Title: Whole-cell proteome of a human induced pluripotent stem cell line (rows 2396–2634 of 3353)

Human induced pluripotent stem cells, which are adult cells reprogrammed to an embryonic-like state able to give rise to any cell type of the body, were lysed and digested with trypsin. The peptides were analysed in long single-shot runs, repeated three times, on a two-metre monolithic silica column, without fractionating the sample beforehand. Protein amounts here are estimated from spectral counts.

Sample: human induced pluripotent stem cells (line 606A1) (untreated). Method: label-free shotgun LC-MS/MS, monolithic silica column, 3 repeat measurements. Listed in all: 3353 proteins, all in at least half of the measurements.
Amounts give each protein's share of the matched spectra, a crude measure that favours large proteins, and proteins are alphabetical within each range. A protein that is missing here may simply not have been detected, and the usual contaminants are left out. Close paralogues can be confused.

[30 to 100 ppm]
AARS2 (Alanine--tRNA ligase, mitochondrial) [Q5JTZ9]; AARSD1 (Alanyl-tRNA editing protein Aarsd1) [Q9BTE6]; ACAD10 (Acyl-CoA dehydrogenase family member 10) [Q6JQN1]; ACAD9 (Complex I assembly factor ACAD9, mitochondrial) [Q9H845]; ACAP2 (Arf-GAP with coiled-coil, ANK repeat and PH domain-containing protein 2) [Q15057]; AIF1L (Allograft inflammatory factor 1-like) [Q9BQI0]; APLP2 (Amyloid beta precursor like protein 2) [Q06481]; APP (Amyloid-beta precursor protein) [P05067]; ARAP1 (Arf-GAP with Rho-GAP domain, ANK repeat and PH domain-containing protein 1) [Q96P48]; ARID2 (AT-rich interactive domain-containing protein 2) [Q68CP9]; ASF1A (Histone chaperone ASF1A) [Q9Y294]; ASPSCR1 (Tether containing UBX domain for GLUT4) [Q9BZE9]; ATG3 (Ubiquitin-like-conjugating enzyme ATG3) [Q9NT62]; BABAM2 (BRISC and BRCA1-A complex member 2) [Q9NXR7]; BRD4 (Bromodomain-containing protein 4) [O60885]; BSDC1 (BSD domain-containing protein 1) [Q9NW68]; BST2 (Bone marrow stromal antigen 2) [Q10589]; CAB39 (Calcium-binding protein 39) [Q9Y376]; CAPN2 (Calpain-2 catalytic subunit) [P17655]; CD9 (CD9 antigen) [P21926]; CDC42BPB (Serine/threonine-protein kinase MRCK beta) [Q9Y5S2]; CDKAL1 (Threonylcarbamoyladenosine tRNA methylthiotransferase) [Q5VV42]; CDKN2AIP (CDKN2A-interacting protein) [Q9NXV6]; CFAP20 (Cilia- and flagella-associated protein 20) [Q9Y6A4]; CHAF1A (Chromatin assembly factor 1 subunit A) [Q13111]; CHMP7 (Charged multivesicular body protein 7) [Q8WUX9]; CIAO1 (Probable cytosolic iron-sulfur protein assembly protein CIAO1) [O76071].
CLPTM1 (Putative lipid scramblase CLPTM1) [O96005]; CLPTM1L (Lipid scramblase CLPTM1L) [Q96KA5]; CMSS1 (Protein CMSS1) [Q9BQ75]; CNOT10 (CCR4-NOT transcription complex subunit 10) [Q9H9A5]; COG3 (Conserved oligomeric Golgi complex subunit 3) [Q96JB2]; COMMD9 (COMM domain-containing protein 9) [Q9P000]; COMT (Catechol O-methyltransferase) [P21964]; COX7A2L (Cytochrome c oxidase subunit 7A2-like, mitochondrial) [O14548]; CSNK1E (Casein kinase I isoform epsilon) [P49674]; CWC22 (Pre-mRNA-splicing factor CWC22 homolog) [Q9HCG8]; CYB5R2 (NADH-cytochrome b5 reductase 2) [Q6BCY4]; DCAF13 (DDB1- and CUL4-associated factor 13) [Q9NV06]; DDAH1 (N(G),N(G)-dimethylarginine dimethylaminohydrolase 1) [O94760]; DDRGK1 (DDRGK domain-containing protein 1) [Q96HY6]; DDX41 (Probable ATP-dependent RNA helicase DDX41) [Q9UJV9]; DHFR (Dihydrofolate reductase) [P00374]; DHPS (Deoxyhypusine synthase) [P49366]; DHRS1 (Dehydrogenase/reductase SDR family member 1) [Q96LJ7]; DHRS7 (Dehydrogenase/reductase SDR family member 7) [Q9Y394]; DHX38 (Pre-mRNA-splicing factor ATP-dependent RNA helicase PRP16) [Q92620]; DNAJC17 (DnaJ homolog subfamily C member 17) [Q9NVM6]; DNAJC3 (DnaJ homolog subfamily C member 3) [Q13217]; DNPEP (Aspartyl aminopeptidase) [Q9ULA0]; DNPH1 (5-hydroxymethyl-dUMP N-hydrolase) [O43598]; DPCD (Protein DPCD) [Q9BVM2]; DPH5 (Diphthine methyl ester synthase) [Q9H2P9]; DRAP1 (Dr1-associated corepressor) [Q14919].
DST (Dystonin) [Q03001]; EARS2 (Nondiscriminating glutamyl-tRNA synthetase EARS2, mitochondrial) [Q5JPH6]; EBP (3-beta-hydroxysteroid-Delta(8),Delta(7)-isomerase) [Q15125]; EDC3 (Enhancer of mRNA-decapping protein 3) [Q96F86]; EIF2AK4 (eIF-2-alpha kinase GCN2) [Q9P2K8]; ELOA (Elongin-A) [Q14241]; EMC4 (ER membrane protein complex subunit 4) [Q5J8M3]; EPB41L5 (Band 4.1-like protein 5) [Q9HCM4]; ERC1 (ELKS/Rab6-interacting/CAST family member 1) [Q8IUD2]; ERMP1 (Endoplasmic reticulum metallopeptidase 1) [Q7Z2K6]; EXOC5 (Exocyst complex component 5) [O00471]; EYA3 (Protein phosphatase EYA3) [Q99504]; FAF1 (FAS-associated factor 1) [Q9UNN5]; FAM3C (Protein FAM3C) [Q92520]; FGF2 (Fibroblast growth factor 2) [P09038]; FLNC (Filamin-C) [Q14315]; FSD1 (Fibronectin type III and SPRY domain-containing protein 1) [Q9BTV5]; GABARAPL2 (Gamma-aminobutyric acid receptor-associated protein-like 2) [P60520]; GALNT1 (Polypeptide N-acetylgalactosaminyltransferase 1) [Q10472]; GBF1 (Golgi-specific brefeldin A-resistance guanine nucleotide exchange factor 1) [Q92538]; GCSH (Glycine cleavage system H protein, mitochondrial) [P23434]; GMPR2 (GMP reductase 2) [Q9P2T1]; GNG5 (Guanine nucleotide-binding protein G(I)/G(S)/G(O) subunit gamma-5) [P63218]; GPKOW (G-patch domain and KOW motifs-containing protein) [Q92917]; GPT2 (Alanine aminotransferase 2) [Q8TD30]; GSTM2 (Glutathione S-transferase Mu 2) [P28161]; HEATR3 (HEAT repeat-containing protein 3) [Q7Z4Q2].
HMG20A (High mobility group protein 20A) [Q9NP66]; HMGN5 (High mobility group nucleosome-binding domain-containing protein 5) [P82970]; HNRNPCL1 (Heterogeneous nuclear ribonucleoprotein C-like 1) [O60812]; INTS2 (Integrator complex subunit 2) [Q9H0H0]; IPO8 (Importin-8) [O15397]; IRF3 (Interferon regulatory factor 3) [Q14653]; IRGQ (Immunity-related GTPase family Q protein) [Q8WZA9]; ITSN1 (Intersectin-1) [Q15811]; JARID2 (Protein Jumonji) [Q92833]; KDM3A (Lysine-specific demethylase 3A) [Q9Y4C1]; KIF22 (Kinesin-like protein KIF22) [Q14807]; KIF5C (Kinesin heavy chain isoform 5C) [O60282]; KIFBP (KIF-binding protein) [Q96EK5]; KRR1 (KRR1 small subunit processome component homolog) [Q13601]; KRT7 (Keratin, type II cytoskeletal 7) [P08729]; LAMTOR5 (Ragulator complex protein LAMTOR5) [O43504]; LANCL2 (LanC-like protein 2) [Q9NS86]; LARP4 (La-related protein 4) [Q71RC2]; LARP4B (La-related protein 4B) [Q92615]; LHPP (Phospholysine phosphohistidine inorganic pyrophosphate phosphatase) [Q9H008]; LYPLAL1 (Lysophospholipase-like protein 1) [Q5VWZ2]; LZIC (Protein LZIC) [Q8WZA0]; MAIP1 (m-AAA protease-interacting protein 1, mitochondrial) [Q8WWC4]; MAP2K1 (Dual specificity mitogen-activated protein kinase kinase 1) [Q02750]; MECR (Enoyl-[acyl-carrier-protein] reductase, mitochondrial) [Q9BV79]; MED23 (Mediator of RNA polymerase II transcription subunit 23) [Q9ULK4]; MEST (Mesoderm-specific transcript homolog protein) [Q5EB52].
MFAP1 (Microfibrillar-associated protein 1) [P55081]; MICU2 (Calcium uptake protein 2, mitochondrial) [Q8IYU8]; MINPP1 (Multiple inositol polyphosphate phosphatase 1) [Q9UNW1]; MIOS (GATOR2 complex protein MIOS) [Q9NXC5]; MMUT (Methylmalonyl-CoA mutase, mitochondrial) [P22033]; MPHOSPH10 (U3 small nucleolar ribonucleoprotein protein MPP10) [O00566]; MRPL10 (Large ribosomal subunit protein uL10m) [Q7Z7H8]; MRPL14 (Large ribosomal subunit protein uL14m) [Q6P1L8]; MRPL17 (Large ribosomal subunit protein bL17m) [Q9NRX2]; MRPL18 (Large ribosomal subunit protein uL18m) [Q9H0U6]; MRPL2 (Large ribosomal subunit protein uL2m) [Q5T653]; MRPS35 (Small ribosomal subunit protein mS35) [P82673]; MRPS9 (Small ribosomal subunit protein uS9m) [P82933]; MSH3 (DNA mismatch repair protein Msh3) [P20585]; MTARC1 (Mitochondrial amidoxime-reducing component 1) [Q5VT66]; MTCH1 (Mitochondrial carrier homolog 1) [Q9NZJ7]; MYEF2 (Myelin expression factor 2) [Q9P2K5]; MYO18A (Unconventional myosin-XVIIIa) [Q92614]; NAGA (Alpha-N-acetylgalactosaminidase) [P17050]; NCAPD3 (Condensin-2 complex subunit D3) [P42695]; NCAPG2 (Condensin-2 complex subunit G2) [Q86XI2]; NCDN (Neurochondrin) [Q9UBB6]; NDRG3 (Protein NDRG3) [Q9UGV2]; NDUFA7 (NADH dehydrogenase [ubiquinone] 1 alpha subcomplex subunit 7) [O95182]; NDUFAF4 (NADH dehydrogenase [ubiquinone] 1 alpha subcomplex assembly factor 4) [Q9P032]; NDUFB11 (NADH dehydrogenase [ubiquinone] 1 beta subcomplex subunit 11, mitochondrial) [Q9NX14]; NDUFB3 (NADH dehydrogenase [ubiquinone] 1 beta subcomplex subunit 3) [O43676].
NECTIN2 (Nectin-2) [Q92692]; NHLRC2 (NHL repeat-containing protein 2) [Q8NBF2]; NIP7 (60S ribosome subunit biogenesis protein NIP7 homolog) [Q9Y221]; NLGN4X (Neuroligin-4, X-linked) [Q8N0W4]; NOP16 (Nucleolar protein 16) [Q9Y3C1]; NOP9 (Nucleolar protein 9) [Q86U38]; NOVA2 (RNA-binding protein Nova-2) [Q9UNW9]; NT5C2 (Cytosolic purine 5'-nucleotidase) [P49902]; NTHL1 (Endonuclease III-like protein 1) [P78549]; OSBP (Oxysterol-binding protein 1) [P22059]; PAXBP1 (PAX3- and PAX7-binding protein 1) [Q9Y5B6]; PFDN1 (Prefoldin subunit 1) [O60925]; PIH1D1 (PIH1 domain-containing protein 1) [Q9NWS0]; PIP4K2A (Phosphatidylinositol 5-phosphate 4-kinase type-2 alpha) [P48426]; PNPLA6 (Patatin-like phospholipase domain-containing protein 6) [Q8IY17]; POLR1E (DNA-directed RNA polymerase I subunit RPA49) [Q9GZS1]; POLR1G (DNA-directed RNA polymerase I subunit RPA34) [O15446]; POLR3C (DNA-directed RNA polymerase III subunit RPC3) [Q9BUI4]; PQBP1 (Polyglutamine-binding protein 1) [O60828]; PRPF38A (Pre-mRNA-splicing factor 38A) [Q8NAV1]; PRXL2A (Peroxiredoxin-like 2A) [Q9BRX8]; PSMD10 (26S proteasome non-ATPase regulatory subunit 10) [O75832]; PSME3IP1 (PSME3-interacting protein) [Q9GZU8]; PTGIS (Prostacyclin synthase) [Q16647]; PTPN2 (Tyrosine-protein phosphatase non-receptor type 2) [P17706]; QRSL1 (Glutamyl-tRNA(Gln) amidotransferase subunit A, mitochondrial) [Q9H0R6]; QSOX2 (Sulfhydryl oxidase 2) [Q6ZRP7].
RARS2 (Probable arginine--tRNA ligase, mitochondrial) [Q5T160]; RBM5 (RNA-binding protein 5) [P52756]; REPS1 (RalBP1-associated Eps domain-containing protein 1) [Q96D71]; RHOC (Rho-related GTP-binding protein RhoC) [P08134]; RHOG (Rho-related GTP-binding protein RhoG) [P84095]; RNASEH2A (Ribonuclease H2 subunit A) [O75792]; RPAP1 (RNA polymerase II-associated protein 1) [Q9BWH6]; RPP14 (Ribonuclease P protein subunit p14) [O95059]; RRM2B (Ribonucleoside-diphosphate reductase subunit M2 B) [Q7LG56]; RTCA (RNA 3'-terminal phosphate cyclase) [O00442]; RWDD1 (RWD domain-containing protein 1) [Q9H446]; SAP30BP (SAP30-binding protein) [Q9UHR5]; SCAMP1 (Secretory carrier-associated membrane protein 1) [O15126]; SCAMP3 (Secretory carrier-associated membrane protein 3) [O14828]; SCP2 (Sterol carrier protein 2) [P22307]; SDR39U1 (Epimerase family protein SDR39U1) [Q9NRG7]; SEC24D (Protein transport protein Sec24D) [O94855]; SENP3 (Sentrin-specific protease 3) [Q9H4L4]; SETDB1 (Histone-lysine N-methyltransferase SETDB1) [Q15047]; SH3BGRL3 (SH3 domain-binding glutamic acid-rich-like protein 3) [Q9H299]; SINHCAF (SIN3-HDAC complex-associated factor) [Q9NP50]; SKA3 (Spindle and kinetochore-associated protein 3) [Q8IX90]; SLC25A10 (Mitochondrial dicarboxylate carrier) [Q9UBX3]; SLC25A22 (Mitochondrial glutamate carrier 1) [Q9H936]; SLC35A4 (SLC35A4 upstream open reading frame protein) [L0R6Q1]; SLC44A2 (Choline transporter-like protein 2) [Q8IWA5]; SLK (STE20-like serine/threonine-protein kinase) [Q9H2G2].
SMAD4 (Mothers against decapentaplegic homolog 4) [Q13485]; SMPDL3B (Acid sphingomyelinase-like phosphodiesterase 3b) [Q92485]; SORT1 (Sortilin) [Q99523]; SPINDOC (Spindlin interactor and repressor of chromatin-binding protein) [Q9BUA3]; SPRYD4 (SPRY domain-containing protein 4) [Q8WW59]; STX18 (Syntaxin-18) [Q9P2W9]; STXBP2 (Syntaxin-binding protein 2) [Q15833]; SUMO3 (Small ubiquitin-related modifier 3) [P55854]; SUN1 (SUN domain-containing protein 1) [O94901]; TBL2 (Transducin beta-like protein 2) [Q9Y4P3]; THOP1 (Thimet oligopeptidase) [P52888]; TIGAR (Fructose-2,6-bisphosphatase TIGAR) [Q9NQ88]; TIMM13 (Mitochondrial import inner membrane translocase subunit Tim13) [Q9Y5L4]; TIMM8A (Mitochondrial import inner membrane translocase subunit Tim8 A) [O60220]; TMCO1 (Calcium load-activated calcium channel) [Q9UM00]; TNPO2 (Transportin-2) [O14787]; TRIM25 (E3 ubiquitin/ISG15 ligase TRIM25) [Q14258]; TTC27 (Tetratricopeptide repeat protein 27) [Q6P3X3]; TUBB4A (Tubulin beta-4A chain) [P04350]; UBE2A (Ubiquitin-conjugating enzyme E2 A) [P49459]; UBE4B (Ubiquitin conjugation factor E4 B) [O95155]; UBL7 (Ubiquitin-like protein 7) [Q96S82]; UBQLN2 (Ubiquilin-2) [Q9UHD9]; UBQLN4 (Ubiquilin-4) [Q9NRR5]; UBR7 (Putative E3 ubiquitin-protein ligase UBR7) [Q8N806]; UBXN4 (UBX domain-containing protein 4) [Q92575]; UCHL3 (Ubiquitin carboxyl-terminal hydrolase isozyme L3) [P15374].
UCK2 (Uridine-cytidine kinase 2) [Q9BZX2]; UFSP2 (Ufm1-specific protease 2) [Q9NUQ7]; UNC119B (Protein unc-119 homolog B) [A6NIH7]; UNG (Uracil-DNA glycosylase) [P13051]; UPF2 (Regulator of nonsense transcripts 2) [Q9HAU5]; UPF3B (Regulator of nonsense transcripts 3B) [Q9BZI7]; USP28 (Ubiquitin carboxyl-terminal hydrolase 28) [Q96RU2]; VAMP2 (Vesicle-associated membrane protein 2) [P63027]; VIM (Vimentin) [P08670]; VKORC1L1 (Vitamin K epoxide reductase complex subunit 1-like protein 1) [Q8N0U8]; VPS45 (Vacuolar protein sorting-associated protein 45) [Q9NRW7]; VTI1B (Vesicle transport through interaction with t-SNAREs homolog 1B) [Q9UEU0]; WASF2 (Actin-binding protein WASF2) [Q9Y6W5]; WASHC2A (WASH complex subunit 2A) [Q641Q2]; WDR33 (pre-mRNA 3' end processing protein WDR33) [Q9C0J8]; WDR48 (WD repeat-containing protein 48) [Q8TAF3]; XAB2 (Pre-mRNA-splicing factor SYF1) [Q9HCS7]; XRCC4 (DNA repair protein XRCC4) [Q13426]; YME1L1 (ATP-dependent zinc metalloprotease YME1L1) [Q96TA2]; YY1 (Transcriptional repressor protein YY1) [P25490]; ZCCHC8 (Zinc finger CCHC domain-containing protein 8) [Q6NZY4]; ZNF512 (Zinc finger protein 512) [Q96ME7]; ZWILCH (Protein zwilch homolog) [Q9H900].